**Clostridioides difficile 630 mono-culture proteome in mGAM medium (rows 1–185 of 1857)**

Clostridioides difficile strain 630, a spore-forming gut pathogen, was grown alone under anaerobic conditions in mGAM medium. Cell pellets were lysed, digested and measured by label-free DIA mass spectrometry. C. difficile obtains much of its energy from Stickland fermentation of amino acids, in which one amino acid is oxidized and another is reduced.

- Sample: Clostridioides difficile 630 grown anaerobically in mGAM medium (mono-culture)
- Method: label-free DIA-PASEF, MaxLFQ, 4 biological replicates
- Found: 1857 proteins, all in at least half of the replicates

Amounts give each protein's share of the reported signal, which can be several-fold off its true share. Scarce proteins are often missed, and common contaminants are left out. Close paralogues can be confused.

| rank | gene name | accession | protein | abundance (%) |
| --- | --- | --- | --- | --- |
| 1 | tuf1 | Q18CE4 | Elongation factor Tu | 2.2 |
| 2 | slpA | Q183M8 | Precursor of the S-layer proteins | 2.2 |
| 3 | CD630_36640 | Q181R8 | Aminotransferase | 2 |
| 4 | etfA1 | Q188I8 | Alpha-subunit of electron transfer flavoprotein | 1.5 |
| 5 | etfB1 | Q188I4 | Electron transfer flavoprotein small subunit | 1.4 |
| 6 | gluD | Q18CS0 | Glutamate dehydrogenase | 1.1 |
| 7 | acdB | Q188I5 | Acyl-CoA dehydrogenase, short-chain specific | 0.98 |
| 8 | rbo | Q18A22 | Desulfoferrodoxin | 0.97 |
| 9 | rbr | Q18A24 | Rubrerythrin | 0.96 |
| 10 | etfA3 | Q18AQ5 | Electron transfer flavoprotein subunit alpha | 0.83 |
| 11 | sucD | Q185L7 | Succinate-semialdehyde dehydrogenase (NAD(P)+) | 0.83 |
| 12 | rplE | Q18CH2 | Large ribosomal subunit protein uL5 | 0.8 |
| 13 | ldhA | Q188H7 | D-lactate dehydrogenase | 0.79 |
| 14 | celA | Q183X2 | PTS system, cellobiose-specific IIB component | 0.79 |
| 15 | rpsS | Q18CG2 | Small ribosomal subunit protein uS19 | 0.79 |
| 16 | rpsH | Q18CH0 | Small ribosomal subunit protein uS8 | 0.75 |
| 17 | fliC | Q18CX7 | Flagellin | 0.74 |
| 18 | rpsB | Q185S8 | Small ribosomal subunit protein uS2 | 0.74 |
| 19 | rplU | Q18B24 | Large ribosomal subunit protein bL21 | 0.7 |
| 20 | thlA | Q18AR0 | Acetyl-CoA acetyltransferase | 0.66 |
| 21 | rpsD | Q18CI6 | Small ribosomal subunit protein uS4 | 0.66 |
| 22 | CD630_01150 | Q18CK1 | 4Fe-4S ferredoxin, iron-sulfur binding domain protein, delta subunit | 0.66 |
| 23 | rpmC | Q18CG9 | Large ribosomal subunit protein uL29 | 0.65 |
| 24 | CD630_01170 | Q18CK7 | Ferredoxin/flavodoxin oxidoreductase,beta subunit | 0.63 |
| 25 | bcd2 | Q18AQ1 | Butyryl-CoA dehydrogenase | 0.62 |
| 26 | rpsC | Q18CG5 | Small ribosomal subunit protein uS3 | 0.6 |
| 27 | ptsG-BC | Q183A0 | PTS system, glucose-specific IIBC component | 0.59 |
| 28 | aspB | Q18BK6 | Aminotransferase | 0.59 |
| 29 | CD630_01160 | Q18CK8 | Ferredoxin/flavodoxin oxidoreductase,alpha subunit | 0.57 |
| 30 | rpsJ | Q18CF6 | Small ribosomal subunit protein uS10 | 0.56 |
| 31 | rplM | Q18CJ1 | Large ribosomal subunit protein uL13 | 0.54 |
| 32 | pfo | Q183B6 | Pyruvate:ferredoxin oxidoreductase | 0.54 |
| 33 | cwp2 | Q183M5 | Cell wall binding protein cwp2 | 0.52 |
| 34 | rpsK | Q18CI7 | Small ribosomal subunit protein uS11 | 0.49 |
| 35 | CD630_01180 | Q18CK6 | Ferredoxin/flavodoxin oxidoreductase,gamma subunit | 0.49 |
| 36 | hadB | Q188I1 | Subunit of oxygen-sensitive 2-hydroxyisocaproyl-CoA dehydratase B | 0.48 |
| 37 | hadA | Q188I3 | Isocaprenoyl-CoA:2-hydroxyisocaproate CoA-transferase | 0.48 |
| 38 | fusA | Q18CF4 | Elongation factor G | 0.48 |
| 39 | gapA | Q181T9 | Glyceraldehyde-3-phosphate dehydrogenase | 0.47 |
| 40 | hadC | Q188I6 | Subunit of oxygen-sensitive 2-hydroxyisocaproyl-CoA dehydratase C | 0.47 |
| 41 | cspB | Q18BL9 | Cold shock protein CspB | 0.46 |
| 42 | rplO | Q18CH7 | Large ribosomal subunit protein uL15 | 0.45 |
| 43 | sspA | Q183C2 | Small, acid-soluble spore protein alpha | 0.44 |
| 44 | rpsI | Q18CJ5 | Small ribosomal subunit protein uS9 | 0.43 |
| 45 | rplB | Q18CG3 | Large ribosomal subunit protein uL2 | 0.42 |
| 46 | proS2 | Q18CD7 | Proline--tRNA ligase 2 | 0.41 |
| 47 | CD630_24560 | Q182E3 | ABC-type transport system, sugar-family ATP-binding protein | 0.41 |
| 48 | rpmE | Q180Y7 | Large ribosomal subunit protein bL31 | 0.41 |
| 49 | cat1 | Q185L6 | Succinyl-CoA:coenzyme A transferase | 0.4 |
| 50 | dnaA | Q18C85 | Chromosomal replication initiator protein DnaA | 0.4 |
| 51 | CD630_17970 | Q187A7 | Coenzyme A disulfide reductase (CoA-disulfide reductase) (CoADR) | 0.4 |
| 52 | rplA | Q18CE9 | Large ribosomal subunit protein uL1 | 0.4 |
| 53 | rpsP | Q18BB8 | Small ribosomal subunit protein bS16 | 0.39 |
| 54 | hpf | Q18CN1 | Ribosome hibernation promoting factor | 0.39 |
| 55 | hadI | Q188I2 | Activator of 2-hydroxyisocaproyl-CoA dehydratase | 0.38 |
| 56 | rpsE | Q18CH3 | Small ribosomal subunit protein uS5 | 0.38 |
| 57 | buk | Q18CK3 | Probable butyrate kinase | 0.38 |
| 58 | etfB3 | Q18AQ6 | Electron transfer flavoprotein small subunit | 0.37 |
| 59 | rpsF | Q181R5 | Small ribosomal subunit protein bS6 | 0.36 |
| 60 | hbd | Q18AQ7 | 3-hydroxybutyryl-CoA dehydrogenase | 0.35 |
| 61 | rplJ | Q18CE8 | Large ribosomal subunit protein uL10 | 0.34 |
| 62 | rplD | Q18CF9 | Large ribosomal subunit protein uL4 | 0.34 |
| 63 | CD630_08730 | Q18A65 | ABC-type transport system, sugar-family extracellular solute-binding protein | 0.34 |
| 64 | spoVG | Q181B5 | Putative septation protein SpoVG | 0.34 |
| 65 | CD630_07340 | Q189T0 | RNA-binding protein | 0.33 |
| 66 | aspB1 | Q18C58 | Glutamate synthase | 0.33 |
| 67 | hupA | Q180Z4 | Non-specific DNA-binding protein HBsu signal recognition particle-like (SRP) component | 0.33 |
| 68 | abfD | Q185L4 | Gamma-aminobutyrate metabolism dehydratase/isomerase [includes: 4-hydroxybutyryl-coa dehydratase vinylacetyl-coa-delta-isomerase] | 0.32 |
| 69 | rplL | Q18CE7 | Large ribosomal subunit protein bL12 | 0.32 |
| 70 | prdB | Q17ZY6 | Proline reductase (Selenocysteine) | 0.32 |
| 71 | cat2 | Q185L2 | 4-hydroxybutyrate CoA transferase | 0.32 |
| 72 | adhE1 | Q184F6 | Aldehyde-alcohol dehydrogenase | 0.31 |
| 73 | rpsG | Q18CF5 | Small ribosomal subunit protein uS7 | 0.31 |
| 74 | fusA1 | Q18CA6 | Elongation factor G (EF-G) | 0.3 |
| 75 | CD630_13570 | Q18BM5 | Peptidyl-prolyl isomerase | 0.29 |
| 76 | CD630_34060 | Q180Q4 | Iron-only hydrogenase,electron-transferring subunit HymB-like | 0.29 |
| 77 | CD630_28420 | Q183S8 | Nitrilase (Carbon-nitrogen hydrolase) | 0.29 |
| 78 | CD630_08280 | Q18A21 | Oxidative stress glutamate synthase | 0.28 |
| 79 | rplC | Q18CG0 | Large ribosomal subunit protein uL3 | 0.28 |
| 80 | crt2 | Q18AQ8 | short-chain-enoyl-CoA hydratase | 0.28 |
| 81 | tdcB | Q182J9 | L-threonine dehydratase catabolic TdcB | 0.28 |
| 82 | CD630_25130 | Q182K0 | Translation inhibitor endoribonuclease | 0.27 |
| 83 | rplW | Q18CF8 | Large ribosomal subunit protein uL23 | 0.27 |
| 84 | atpD | Q180W5 | ATP synthase subunit beta | 0.26 |
| 85 | groES | Q18CT6 | Co-chaperonin GroES | 0.26 |
| 86 | appA | Q183A6 | ABC-type transport system, oligopeptide-family solute-binding protein | 0.25 |
| 87 | rplX | Q18CG6 | Large ribosomal subunit protein uL24 | 0.25 |
| 88 | celF | Q183W7 | 6-phospho-beta-glucosidase | 0.25 |
| 89 | CD630_08120 | Q18A09 | Universal stress protein A (UspA) | 0.25 |
| 90 | CD630_30140 | Q184K5 | PTS system, mannose-specfic IIB component | 0.25 |
| 91 | CD630_17960 | Q187A4 | Nitrite and sulfite reductase subunit | 0.25 |
| 92 | CD630_26830 | Q183B8 | Phosphate propanoyltransferase | 0.24 |
| 93 | rpoA | Q18CI5 | DNA-directed RNA polymerase subunit alpha | 0.24 |
| 94 | eno | Q181T5 | Enolase | 0.24 |
| 95 | rpmD | Q18CH8 | Large ribosomal subunit protein uL30 | 0.24 |
| 96 | trxA2 | Q185M8 | Thioredoxin | 0.24 |
| 97 | CD630_15240 | Q18C45 | Rubrerythrin | 0.24 |
| 98 | CD630_05570 | Q189A1 | Uridine kinase | 0.24 |
| 99 | rplN | Q18CG7 | Large ribosomal subunit protein uL14 | 0.24 |
| 100 | bglA7 | Q184X3 | 6-phospho-beta-glucosidase, bglA7 | 0.23 |
| 101 | CD630_07900 | Q189Y6 | Hydrolase, NUDIX family | 0.22 |
| 102 | tsf | Q185S9 | Elongation factor Ts | 0.22 |
| 103 | rplR | Q18CH4 | Large ribosomal subunit protein uL18 | 0.22 |
| 104 | fba | Q188J1 | Fructose-1,6-bisphosphate aldolase | 0.21 |
| 105 | aspS | Q183H4 | Aspartate--tRNA ligase | 0.21 |
| 106 | uvrB | Q180R0 | UvrABC system protein B | 0.21 |
| 107 | pgk | Q181T8 | Phosphoglycerate kinase | 0.21 |
| 108 | ackA | Q18B36 | Acetate kinase | 0.21 |
| 109 | celG | Q183W8 | Cellobiose-phosphate degrading protein | 0.21 |
| 110 | 4hbD | Q185L3 | 4-hydroxybutyrate dehydrogenase (4-hydroxybutanoate:NAD+ oxidoreductase) | 0.2 |
| 111 | CD630_27740 | Q183K7 | Glycosyl transferase, family 2 | 0.2 |
| 112 | prs | Q181B3 | Ribose-phosphate pyrophosphokinase | 0.2 |
| 113 | rpmG | Q18CE3 | Large ribosomal subunit protein bL33 | 0.2 |
| 114 | CD630_14740 | Q18BZ4 | Rubrerythrin (Rr) | 0.19 |
| 115 | mreB2 | Q18B05 | Cell shape-determining protein MreB | 0.19 |
| 116 | rpsA | Q18AI4 | 30S ribosomal protein S1 | 0.19 |
| 117 | glgD | Q18A80 | Glycogen biosynthesis protein | 0.19 |
| 118 | prdA | Q17ZY9 | D-proline reductase proprotein prdA | 0.18 |
| 119 | grdE | Q185M5 | Glycine reductase complex component B subunits alpha and beta (Selenoprotein PB alpha/beta) | 0.18 |
| 120 | iorA | Q181W5 | Indolepyruvate oxidoreductase subunit IorA | 0.18 |
| 121 | pflD | Q180C6 | Pyruvate formate-lyase | 0.18 |
| 122 | rplP | Q18CG4 | Large ribosomal subunit protein uL16 | 0.17 |
| 123 | ptb | Q18CK4 | Phosphate butyryltransferase | 0.17 |
| 124 | mreB1 | Q18CM0 | Cell shape-determining protein MreB | 0.17 |
| 125 | tkt' | Q185J5 | Transketolase, central and C-terminal (Sedoheptulose-7-phosphate:D-glyceraldehyde-3-phosphate glycolaldehydetransferase) | 0.17 |
| 126 | rpmF | Q18B38 | Large ribosomal subunit protein bL32 | 0.17 |
| 127 | CD630_12470 | Q18BA8 | Zinc ribbon domain-containing protein | 0.17 |
| 128 | dnaK | Q182E8 | Chaperone protein DnaK | 0.17 |
| 129 | rplV | Q18CG1 | Large ribosomal subunit protein uL22 | 0.17 |
| 130 | rplS | Q18BC1 | Large ribosomal subunit protein bL19 | 0.17 |
| 131 | CD630_09420 | Q184B7 | Phage protein | 0.16 |
| 132 | CD630_28010 | Q183N6 | Preprotein translocase, yajc subunit | 0.16 |
| 133 | ychF | Q182Z7 | Ribosome-binding ATPase YchF | 0.16 |
| 134 | fhs | Q189R2 | Formate--tetrahydrofolate ligase | 0.16 |
| 135 | pepD | Q189Q4 | Cytosol non-specific dipeptidase | 0.16 |
| 136 | celC | Q183W9 | PTS system, cellobiose-specific IIA component | 0.16 |
| 137 | infB | Q18BH4 | Translation initiation factor IF-2 | 0.16 |
| 138 | clpX | Q180E8 | ATP-dependent Clp protease ATP-binding subunit ClpX | 0.16 |
| 139 | rplT | Q189N4 | Large ribosomal subunit protein bL20 | 0.16 |
| 140 | codY | Q18BE1 | Global transcriptional regulator CodY | 0.16 |
| 141 | rpoB | Q18CF1 | DNA-directed RNA polymerase subunit beta | 0.15 |
| 142 | tpi | Q181T6 | Triosephosphate isomerase | 0.15 |
| 143 | grdB | Q185M3 | Glycine reductase complex component B gamma subunit (Selenocysteine) | 0.15 |
| 144 | ftsZ | Q182X9 | Cell division protein FtsZ | 0.15 |
| 145 | CD630_23690 | Q185P2 | Uncharacterized protein | 0.15 |
| 146 | tig | Q180E9 | Trigger factor | 0.14 |
| 147 | nusG | Q18CE6 | Transcription termination/antitermination protein NusG | 0.14 |
| 148 | clpP1 | Q180F0 | ATP-dependent Clp protease proteolytic subunit | 0.14 |
| 149 | CD630_26970 | Q183D2 | Peptidase, M20D family | 0.14 |
| 150 | CD630_35210 | Q181C0 | Peptidase T, M20B family | 0.14 |
| 151 | celB | Q183W6 | Permease IIC component | 0.14 |
| 152 | CD630_20080 | Q187X6 | Hydrolase | 0.14 |
| 153 | lysS | Q181F2 | Lysine--tRNA ligase | 0.14 |
| 154 | rnfB | Q18B01 | Ion-translocating oxidoreductase complex subunit B | 0.14 |
| 155 | rpsM | Q18CI0 | Small ribosomal subunit protein uS13 | 0.14 |
| 156 | flhA | Q18CZ8 | Flagellar biosynthesis protein FlhA | 0.13 |
| 157 | CD630_26130 | Q182U6 | Peptidase, M24 family | 0.13 |
| 158 | rpoC | Q18CF3 | DNA-directed RNA polymerase subunit beta' | 0.13 |
| 159 | trxA | Q186P6 | Thioredoxin | 0.13 |
| 160 | ppdK | Q181Z4 | Pyruvate, phosphate dikinase | 0.13 |
| 161 | cooS | Q18CR1 | Carbon monoxide dehydrogenase | 0.13 |
| 162 | prdC | Q17ZZ2 | Electron transfer protein | 0.13 |
| 163 | bglF5 | Q184X5 | PTS system, beta-glucoside-specific IIABC component, bglF5 | 0.13 |
| 164 | CD630_07950 | Q189Y9 | Probable transcriptional regulatory protein CD630_07950 | 0.13 |
| 165 | CD630_08070 | Q18A06 | Uncharacterized protein | 0.12 |
| 166 | tyrS | Q18C40 | Tyrosine--tRNA ligase | 0.12 |
| 167 | CD630_21740 | Q185W2 | ABC-type transport system,cystine/aminoacid-family extracellular solute-binding protein | 0.12 |
| 168 | CD630_28280 | Q183R4 | Aminotransferase | 0.12 |
| 169 | thyX | Q18CE1 | Flavin-dependent thymidylate synthase | 0.12 |
| 170 | CD630_06720 | Q189L6 | GTP cyclohydrolase 1 type 2 homolog | 0.12 |
| 171 | groEL | Q18CT5 | Chaperonin GroEL | 0.12 |
| 172 | CD630_21770 | Q185W5 | ABC-type transport system,cystine/aminoacid-family extracellular solute-binding protein | 0.12 |
| 173 | fabK | Q18B39 | Probable nitronate monooxygenase | 0.12 |
| 174 | frr | Q185S5 | Ribosome-recycling factor | 0.12 |
| 175 | rpsQ | Q18CG8 | Small ribosomal subunit protein uS17 | 0.12 |
| 176 | CD630_25320 | Q182L9 | Aminotransferase, alanine--glyoxylate transaminase | 0.12 |
| 177 | rnfC | Q18AZ5 | Ion-translocating oxidoreductase complex subunit C | 0.12 |
| 178 | htpG | Q18D10 | Heat shock protein 90 (Heat shock protein HtpG)(High temperature protein G) | 0.12 |
| 179 | rbr1 | Q183T4 | Rubrerythrin | 0.11 |
| 180 | cbiK | Q180S2 | Sirohydrochlorin cobaltochelatase | 0.11 |
| 181 | CD630_22380 | Q185A8 | YhcH/YjgK/YiaL family protein | 0.11 |
| 182 | asnA | Q183C9 | Aspartate--ammonia ligase | 0.11 |
| 183 | iorB | Q181W6 | Indole pyruvate ferredoxin/flavodoxin oxidoreductase | 0.11 |
| 184 | rpsO | Q18BI0 | Small ribosomal subunit protein uS15 | 0.11 |
| 185 | mreC | Q18B04 | Cell shape-determining protein MreC | 0.11 |

The S-layer precursor SlpA and elongation factor Tu are at the top, followed by an aminotransferase, electron transfer flavoproteins, butyrate-pathway enzymes (thiolase, butyryl-CoA dehydrogenase) and the HadA/HadB/HadC enzymes of reductive leucine fermentation. Small acid-soluble spore protein SspA is among the abundant proteins, which suggests that part of the culture was sporulating at harvest. The four replicates are aliquots of a single culture, so they reflect technical rather than biological variation.